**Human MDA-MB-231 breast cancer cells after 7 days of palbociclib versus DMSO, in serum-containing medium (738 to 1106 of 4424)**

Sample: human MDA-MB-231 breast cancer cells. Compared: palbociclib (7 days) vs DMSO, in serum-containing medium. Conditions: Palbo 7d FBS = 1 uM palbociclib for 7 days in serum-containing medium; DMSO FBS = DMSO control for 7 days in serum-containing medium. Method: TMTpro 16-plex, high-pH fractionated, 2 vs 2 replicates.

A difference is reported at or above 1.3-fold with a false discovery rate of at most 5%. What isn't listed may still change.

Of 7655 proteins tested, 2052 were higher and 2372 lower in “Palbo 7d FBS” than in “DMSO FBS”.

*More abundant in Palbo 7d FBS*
gene	factor	same direction in	q
FRMD8	2.1x	2/2	2e-06
RETSAT	2.1x	2/2	1e-06
GNPTAB	2.1x	2/2	1e-05
ACAD10	2.1x	2/2	2e-06
SDC1	2.1x	2/2	1e-06
SPRY2	2.1x	2/2	1e-06
ICAM5	2.1x	2/2	1e-05
IL10RB	2.1x	2/2	8e-06
HSD17B7	2.1x	2/2	1e-06
SLC38A2	2.1x	2/2	5e-06
HDHD2	2.1x	2/2	3e-06
VAT1	2.1x	2/2	1e-06
TMEM181	2.1x	2/2	3e-06
H6PD	2.1x	2/2	3e-06
ACSL3	2.1x	2/2	1e-06
STAT2	2.1x	2/2	2e-06
ATP2C1	2.1x	2/2	1e-06
COLGALT2	2.1x	2/2	6e-05
MAGED1	2.1x	2/2	2e-05
KDELR1	2.1x	2/2	5e-06
FADS3	2.1x	2/2	1e-06
SOD3	2.1x	2/2	4e-05
TPM1	2.1x	2/2	1e-06
ENG	2.1x	2/2	3e-05
RBPMS	2.1x	2/2	6e-06
DECR1	2.1x	2/2	1e-06
UBA7	2.1x	2/2	1e-06
GBP4	2.1x	2/2	0.0002
DGLUCY	2.1x	2/2	5e-06
NXN	2.1x	2/2	1e-06
SCARB1	2.1x	2/2	1e-06
GLB1	2.1x	2/2	1e-06
SHFL	2.1x	2/2	1e-05
GALNS	2.1x	2/2	1e-06
NPC1	2.1x	2/2	1e-06
PTPRJ	2.1x	2/2	1e-06
GGT1	2.1x	2/2	9e-05
TNFAIP2	2.1x	2/2	1e-06
CASP4	2.1x	2/2	3e-06
RNF13	2.1x	2/2	1e-06
ECM1	2.1x	2/2	5e-06
TNFRSF1A	2.1x	2/2	2e-05
ZFYVE21	2.1x	2/2	3e-06
DPYSL2	2x	2/2	2e-06
GAA	2x	2/2	1e-06
TMEM154	2x	2/2	9e-06
HK1	2x	2/2	1e-06
RAB3D	2x	2/2	9e-05
PYGL	2x	2/2	1e-06
GNAI2	2x	2/2	1e-06
HLA-C	2x	2/2	1e-06
PLXNB2	2x	2/2	1e-06
MAN1B1	2x	2/2	1e-06
ATP6V0D1	2x	2/2	1e-06
RHOQ	2x	2/2	9e-06
MFSD1	2x	2/2	2e-06
TVP23C	2x	2/2	2e-06
GPRC5A	2x	2/2	2e-06
AACS	2x	2/2	1e-06
GALM	2x	2/2	1e-06
BCAT2	2x	2/2	1e-06
WDR37	2x	2/2	3e-06
ISG15	2x	2/2	1e-06
EPS8L2	2x	2/2	1e-06
PTPRM	2x	2/2	4e-06
TAP2	2x	2/2	2e-05
JAG1	2x	2/2	2e-06
BMP1	2x	2/2	0.005
ATP13A2	2x	2/2	2e-06
NRSN2	2x	2/2	4e-06
TLL2	2x	2/2	0.001
TRADD	2x	2/2	9e-06
MEAK7	2x	2/2	1e-06
AKR1B1	2x	2/2	2e-06
CHIC2	2x	2/2	8e-06
PTPRA	2x	2/2	1e-05
LAMP2	2x	2/2	2e-06
MBOAT7	2x	2/2	2e-06
TRIM2	2x	2/2	9e-05
TOLLIP	2x	2/2	2e-06
ATRN	2x	2/2	5e-06
ATP8B1	2x	2/2	5e-06
NOG	2x	2/2	9e-05
PAPSS2	2x	2/2	7e-06
LAPTM4A	2x	2/2	0.0002
REEP5	2x	2/2	2e-06
DHRS7	2x	2/2	2e-06
IKBIP	2x	2/2	2e-06
TPBG	2x	2/2	2e-06
PODXL	2x	2/2	5e-06
CAMK2D	2x	2/2	2e-06
CLU	2x	2/2	0.002
TUFT1	2x	2/2	2e-06
SERPINB6	2x	2/2	2e-06
ECHS1	2x	2/2	2e-06
HLA-B	2x	2/2	3e-06
IL6ST	2x	2/2	2e-06
STEAP3	2x	2/2	2e-06
GALNT1	2x	2/2	5e-06
COL18A1	2x	2/2	2e-05
STS	2x	2/2	9e-06
RASSF4	2x	2/2	2e-05
CYB5A	2x	2/2	3e-06
FKBP7	2x	2/2	7e-06
RFTN1	2x	2/2	2e-06
PLIN3	2x	2/2	2e-06
ACAD11	2x	2/2	6e-06
SHANK2	2x	2/2	5e-05
GGCX	2x	2/2	2e-06
CCN1	2x	2/2	2e-06
CCND2	2x	2/2	0.0001
P4HB	2x	2/2	2e-06
GALNT5	2x	2/2	3e-06
FLNB	2x	2/2	3e-06
HSD17B4	2x	2/2	2e-06
TMEM132A	2x	2/2	9e-05
DAG1	2x	2/2	5e-06
LYPLAL1	1.9x	2/2	2e-06
TBC1D10A	1.9x	2/2	7e-06
CTSD	1.9x	2/2	3e-06
PRNP	1.9x	2/2	2e-06
MGST1	1.9x	2/2	2e-06
PLPP3	1.9x	2/2	1e-05
CD81	1.9x	2/2	2e-06
RAB9A	1.9x	2/2	4e-06
RAB32	1.9x	2/2	2e-06
GGPS1	1.9x	2/2	3e-06
CAPN5	1.9x	2/2	5e-06
CCN3	1.9x	2/2	5e-05
DNASE2	1.9x	2/2	3e-06
STUB1	1.9x	2/2	2e-06
FBXL8	1.9x	2/2	1e-05
CD55	1.9x	2/2	3e-06
SNTB1	1.9x	2/2	2e-06
ITGB2	1.9x	2/2	2e-06
ADAM17	1.9x	2/2	2e-06
PPP2R5B	1.9x	2/2	1e-05
PML	1.9x	2/2	2e-06
RAB43	1.9x	2/2	2e-06
RAB2B	1.9x	2/2	2e-06
MGAT4B	1.9x	2/2	1e-05
CDH11	1.9x	2/2	0.0004
EPB41L1	1.9x	2/2	0.0002
ANXA2	1.9x	2/2	5e-06
GBA1	1.9x	2/2	2e-06
CLIC6	1.9x	2/2	2e-06
LGALS3	1.9x	2/2	4e-06
RCN1	1.9x	2/2	2e-06
ALS2CL	1.9x	2/2	0.004
PPIC	1.9x	2/2	4e-06
DSP	1.9x	2/2	3e-06
CTSA	1.9x	2/2	2e-06
MAP1B	1.9x	2/2	3e-06
ADAM9	1.9x	2/2	2e-06
LGALS8	1.9x	2/2	2e-06
NFKB2	1.9x	2/2	2e-06
ITGA5	1.9x	2/2	2e-06
ADAM8	1.9x	2/2	9e-06
EHHADH	1.9x	2/2	3e-06
OXSM	1.9x	2/2	3e-06
LPCAT4	1.9x	2/2	3e-06
TK2	1.9x	2/2	2e-05
VIPR1	1.9x	2/2	1e-05
TMED5	1.9x	2/2	5e-06
PYGB	1.9x	2/2	2e-06
GNB2	1.9x	2/2	2e-06
BCKDHB	1.9x	2/2	2e-06
TOM1	1.9x	2/2	2e-06
TBC1D9B	1.9x	2/2	2e-06
RNASET2	1.9x	2/2	3e-06
LMBRD1	1.9x	2/2	3e-05
SLC9A1	1.9x	2/2	2e-05
SOS2	1.9x	2/2	7e-06
FRK	1.9x	2/2	0.0009
S100A4	1.9x	2/2	3e-06
RAB5B	1.9x	2/2	4e-06
SDCBP	1.9x	2/2	2e-06
PLXNA1	1.9x	2/2	2e-06
ZFYVE1	1.9x	2/2	2e-06
CPOX	1.9x	2/2	3e-06
PGM2L1	1.9x	2/2	2e-06
PITPNM3	1.9x	2/2	0.001
PDCD4	1.9x	2/2	3e-06
CORO1B	1.9x	2/2	2e-06
ANXA6	1.9x	2/2	2e-06

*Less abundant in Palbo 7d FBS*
gene	factor	same direction in	q
SAP30BP	2.4x	2/2	1e-06
NOSIP	2.4x	2/2	2e-06
WDR43	2.4x	2/2	1e-06
SMC5	2.4x	2/2	8e-07
ODF2	2.4x	2/2	2e-06
RRP12	2.4x	2/2	2e-06
FAM76B	2.4x	2/2	2e-06
CETN3	2.4x	2/2	3e-06
AATF	2.4x	2/2	2e-06
FBXL6	2.4x	2/2	3e-06
TTC4	2.4x	2/2	2e-06
PRPF38B	2.4x	2/2	3e-06
EXOSC9	2.4x	2/2	8e-07
WRN	2.4x	2/2	2e-06
ANP32E	2.4x	2/2	9e-07
TONSL	2.4x	2/2	8e-07
EXOSC10	2.4x	2/2	9e-07
SERF2	2.3x	2/2	3e-06
MDP1	2.3x	2/2	3e-06
XPO5	2.3x	2/2	1e-06
PUM3	2.3x	2/2	2e-06
BTF3	2.3x	2/2	4e-06
SMC2	2.3x	2/2	1e-06
SUPT16H	2.3x	2/2	1e-06
UTP23	2.3x	2/2	9e-07
STAG2	2.3x	2/2	8e-07
UTP11	2.3x	2/2	9e-07
EED	2.3x	2/2	9e-07
LRR1	2.3x	2/2	4e-06
BAZ1A	2.3x	2/2	8e-07
ILKAP	2.3x	2/2	3e-06
PHAX	2.3x	2/2	9e-07
CDC73	2.3x	2/2	8e-07
CTU2	2.3x	2/2	8e-07
FRA10AC1	2.3x	2/2	3e-06
BRCA1	2.3x	2/2	1e-06
NCAPD3	2.3x	2/2	8e-07
ZNF644	2.3x	2/2	9e-07
MAGOH	2.3x	2/2	1e-06
NOL11	2.3x	2/2	8e-07
FAM83D	2.3x	2/2	6e-06
CEBPZ	2.3x	2/2	2e-06
ZGPAT	2.3x	2/2	2e-06
FANCI	2.3x	2/2	8e-06
KIF18B	2.3x	2/2	2e-05
TEX30	2.3x	2/2	2e-05
RIOK1	2.3x	2/2	1e-06
RAD21	2.3x	2/2	8e-07
CWC15	2.3x	2/2	2e-06
RUNX1	2.3x	2/2	1e-06
SELENOH	2.3x	2/2	4e-06
SNRPB2	2.3x	2/2	1e-06
HMGB3	2.3x	2/2	9e-07
ZMYND11	2.3x	2/2	8e-07
NSUN5	2.3x	2/2	2e-06
PKMYT1	2.3x	2/2	2e-05
EIF5	2.3x	2/2	1e-06
ALYREF	2.3x	2/2	3e-05
KNL1	2.3x	2/2	9e-07
MECOM	2.3x	2/2	2e-06
EXOSC7	2.3x	2/2	2e-06
C9orf78	2.3x	2/2	1e-06
NFIC	2.3x	2/2	9e-07
METTL16	2.3x	2/2	9e-07
PSME3	2.3x	2/2	3e-06
BUD31	2.3x	2/2	2e-06
ZNF384	2.3x	2/2	4e-06
TCHP	2.3x	2/2	9e-07
POLA2	2.3x	2/2	2e-06
RBM22	2.3x	2/2	9e-07
SNRPC	2.3x	2/2	3e-05
SDAD1	2.3x	2/2	9e-07
PQBP1	2.3x	2/2	1e-06
RP9	2.3x	2/2	8e-06
BRD4	2.3x	2/2	2e-06
FIGNL1	2.3x	2/2	3e-06
GTF3C6	2.3x	2/2	4e-06
BUB1B	2.3x	2/2	9e-07
MASTL	2.3x	2/2	9e-07
KNOP1	2.3x	2/2	1e-05
SPIN1	2.3x	2/2	9e-07
RBL1	2.3x	2/2	1e-06
ZNF787	2.3x	2/2	2e-05
GPKOW	2.3x	2/2	1e-06
RNF2	2.3x	2/2	4e-06
LTV1	2.3x	2/2	4e-05
CASP8AP2	2.3x	2/2	2e-06
RPA1	2.3x	2/2	9e-07
RPL36A	2.3x	2/2	9e-07
RSL1D1	2.3x	2/2	2e-06
DDX47	2.3x	2/2	9e-07
ADAT2	2.2x	2/2	2e-05
PDCD11	2.2x	2/2	1e-06
HNRNPDL	2.2x	2/2	1e-06
RFC5	2.2x	2/2	9e-07
SRFBP1	2.2x	2/2	2e-06
PHF8	2.2x	2/2	6e-06
DNAJC17	2.2x	2/2	3e-05
RBPJ	2.2x	2/2	9e-07
HNRNPA1	2.2x	2/2	1e-06
LENG1	2.2x	2/2	7e-06
CDKAL1	2.2x	2/2	5e-06
PHF6	2.2x	2/2	9e-07
RBBP7	2.2x	2/2	3e-05
WAPL	2.2x	2/2	1e-06
NR2F2	2.2x	2/2	2e-06
SGO1	2.2x	2/2	2e-05
WDR36	2.2x	2/2	9e-07
KIAA0586	2.2x	2/2	2e-06
RCOR1	2.2x	2/2	9e-07
BMS1	2.2x	2/2	9e-07
FOXP1	2.2x	2/2	1e-05
METAP2	2.2x	2/2	9e-06
GTF2F2	2.2x	2/2	2e-06
IK	2.2x	2/2	2e-06
PNISR	2.2x	2/2	1e-06
CHERP	2.2x	2/2	1e-06
DDX10	2.2x	2/2	9e-07
TBL3	2.2x	2/2	9e-07
OGFOD1	2.2x	2/2	3e-06
UTP4	2.2x	2/2	1e-06
KAT8	2.2x	2/2	2e-05
NSMCE1	2.2x	2/2	1e-05
PCGF6	2.2x	2/2	2e-05
CWF19L2	2.2x	2/2	0.0001
ZNF574	2.2x	2/2	3e-06
CDK11B	2.2x	2/2	1e-05
MORF4L1	2.2x	2/2	1e-06
GNL2	2.2x	2/2	2e-06
FEN1	2.2x	2/2	4e-06
TOP1	2.2x	2/2	2e-06
GTF3A	2.2x	2/2	1e-05
NFATC2IP	2.2x	2/2	1e-05
GINS1	2.2x	2/2	5e-06
PPM1G	2.2x	2/2	2e-06
SPAG7	2.2x	2/2	1e-06
RSBN1L	2.2x	2/2	2e-06
RFC3	2.2x	2/2	1e-06
ISY1	2.2x	2/2	1e-06
ZCCHC7	2.2x	2/2	6e-06
SNW1	2.2x	2/2	2e-06
MSANTD2	2.2x	2/2	3e-05
TRMT112	2.2x	2/2	3e-06
PRPF3	2.2x	2/2	3e-06
NCL	2.2x	2/2	2e-06
CHD4	2.2x	2/2	2e-06
TTK	2.2x	2/2	1e-06
NGDN	2.2x	2/2	3e-06
PWP2	2.2x	2/2	1e-06
CRABP2	2.2x	2/2	3e-06
SMTN	2.2x	2/2	1e-06
GLI3	2.2x	2/2	0.0005
PPP2R1B	2.2x	2/2	5e-06
LIG3	2.2x	2/2	1e-06
MMTAG2	2.2x	2/2	1e-06
GTF2F1	2.2x	2/2	2e-06
MTA2	2.2x	2/2	1e-06
SF3A3	2.2x	2/2	4e-06
GTPBP4	2.2x	2/2	3e-06
BEND3	2.2x	2/2	3e-05
DNAJC8	2.2x	2/2	3e-06
TXLNG	2.2x	2/2	1e-06
FANCA	2.2x	2/2	8e-05
NOC4L	2.2x	2/2	1e-06
TRA2B	2.2x	2/2	1e-06
EAPP	2.2x	2/2	2e-06
ZNF280D	2.2x	2/2	3e-06
MAX	2.2x	2/2	4e-06
CHD1	2.2x	2/2	2e-06
TERF2IP	2.2x	2/2	1e-06
RFC1	2.2x	2/2	1e-06
PPRC1	2.2x	2/2	0.0001
SF1	2.2x	2/2	7e-06
GTF3C3	2.2x	2/2	1e-05
EXOSC2	2.2x	2/2	1e-06
CWC22	2.2x	2/2	2e-06
SAP30	2.2x	2/2	5e-06
RB1	2.2x	2/2	1e-06
BCAS2	2.2x	2/2	4e-06
NOL6	2.2x	2/2	1e-06
CCDC97	2.2x	2/2	2e-05
MCM3	2.2x	2/2	1e-06
ELL	2.2x	2/2	1e-06
SRSF6	2.2x	2/2	1e-06